## A0A090XDF4 (Putative glycine-rich secreted protein 95), Ixodes ricinus

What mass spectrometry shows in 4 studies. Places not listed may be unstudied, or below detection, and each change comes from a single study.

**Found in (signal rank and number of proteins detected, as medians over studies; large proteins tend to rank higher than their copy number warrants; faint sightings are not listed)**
midgut — #140 of 810 (4 studies, 100 to 160)

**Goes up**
midgut of adult female Ixodes ricinus ticks; 4 days after detachment vs unfed: 4.9x (n=3)
midgut of adult female Ixodes ricinus ticks; 6 days after detachment vs unfed: 6.3x (n=3)

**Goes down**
midgut of adult female Ixodes ricinus ticks; 5 days of feeding vs unfed: 2.2x (n=3)